**Escherichia coli Thiosulfate sulfurtransferase YnjE (ynjE) [P78067]**

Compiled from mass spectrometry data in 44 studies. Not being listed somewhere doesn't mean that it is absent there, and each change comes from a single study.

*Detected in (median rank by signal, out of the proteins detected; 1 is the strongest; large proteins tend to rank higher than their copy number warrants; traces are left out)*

- biofilm — no. 310 of 2400 (1 study)
- cultured cells (Escherichia coli with Eggerthella lenta) — no. 330 of 1300 (1 study)
- adhered cells — no. 490 of 1000 (1 study)
- cultured cells — no. 720 of 1900 (37 studies, middle half 490 to 950)
- cultured cells (Escherichia coli with Escherichia phage hildybeyeler) — no. 1200 of 2400 (1 study)

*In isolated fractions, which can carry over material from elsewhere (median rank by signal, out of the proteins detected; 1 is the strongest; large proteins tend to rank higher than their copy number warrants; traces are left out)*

- cultured cells, insoluble fraction — no. 510 of 2100 (1 study)

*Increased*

- Escherichia coli K-12 DH5α cells grown in M9LB medium; early stationary phase vs exponential phase: 2.7-fold (n=3)
- Escherichia coli K-12 MG1655 cells grown in Gutnick minimal medium and nitrogen-starved for 24 h; hfq deletion vs wild type: 1.5-fold (n=3)
- Escherichia coli BW25113 cells grown in Mueller Hinton broth, exponential phase; tolC ybjP double deletion vs wild type, exponential phase: 1.7-fold (n=3)
- Escherichia coli K-12 MG1655 cells in late stationary phase LB culture; tsp deletion vs wild type: 4-fold (n=3)

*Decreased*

- Escherichia coli BW25113 cultures carrying the pMW118 vector; CP4-57 prophage deletion vs wild type, both with pMW118 vector: 2.3-fold (n=3)
- Escherichia coli MG1655 cultures; CP4-57 prophage deletion vs wild type, mid-log in LB: 1.7-fold (n=3)
- uropathogenic Escherichia coli CFT073 cells grown in MOPS glucose minimal medium; fur deletion vs wild type, anaerobic growth: 1.9-fold (n=3)
- uropathogenic Escherichia coli CFT073 cells grown in MOPS glucose minimal medium; fur ryhB double deletion vs wild type, anaerobic growth: 1.6-fold (n=3)
- uropathogenic Escherichia coli CFT073 cells grown in MOPS glucose minimal medium; aerobic vs anaerobic growth, wild type: 9.3-fold (n=3)
- Escherichia coli K-12 MG1655 cells grown in MOPS glucose minimal medium; fur deletion vs wild type, aerobic growth: 1.8-fold (n=3)
- Escherichia coli K-12 MG1655 cells grown in MOPS glucose minimal medium; aerobic vs anaerobic growth, wild type: 15-fold (n=3)
- Escherichia coli K-12 cells growing in LB; 90 min outgrowth vs stationary phase (0 min): 12-fold (n=2)
- Escherichia coli K-12 MG1655 cultures; lon E240K suppressor vs rnpA49 parent, both at 30 C: 2.3-fold (n=2)
- Escherichia coli K-12 MG1655 cultures; lon E240K suppressor vs rnpA49 parent, both at 40 C: 1.9-fold (n=2)
- Escherichia coli K-12 MG1655 cultures; 5x rnpA49 amplification vs rnpA49 parent, both at 30 C: 1.9-fold (n=2)
- Escherichia coli K-12 MG1655 cultures; 5x rnpA49 amplification vs rnpA49 parent, both at 40 C: 1.8-fold (n=2)
- Escherichia coli BW25113 cells grown anaerobically in LB with nitrate; 2,2'-dipyridyl (iron chelation) vs no chelator, in tusA deletion: 3.2-fold (n=3)
- Escherichia coli cells grown in M9 minimal medium; glucose plus casamino acids vs glucose only, strain LY177: 3-fold (n=3)
- soluble fraction of E. coli delta metC cells grown in minimal medium to stationary phase; Resc4 expression vs natural metC expression: 4.9-fold (n=3)